NCU09931, Oxidoreductase in Neurospora crassa

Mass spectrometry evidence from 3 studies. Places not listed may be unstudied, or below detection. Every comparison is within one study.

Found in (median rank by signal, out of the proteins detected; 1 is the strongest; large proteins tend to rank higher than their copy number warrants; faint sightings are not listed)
- conidia; no. 300 of 3600 (1 study)
- mycelium; no. 450 of 3600 (1 study)
- cultured cells; no. 760 of 3200 (2 studies, 520 to 990)